TG 16:0_22:5_22:5

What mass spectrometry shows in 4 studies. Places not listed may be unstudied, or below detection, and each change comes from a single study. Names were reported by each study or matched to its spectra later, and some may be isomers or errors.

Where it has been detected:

  MIA PaCa-2 cells (Homo sapiens) | 1 study
  testis (Mus musculus) | 1 study
  blood plasma (Mus musculus) | 1 study

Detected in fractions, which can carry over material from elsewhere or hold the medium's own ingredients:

  skeletal muscle, mitochondria (Mus musculus) | 1 study

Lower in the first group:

  Fads2 knockout vs wild type [testis of 8-10 week old male C57BL/6J mice]: 72× (n=3)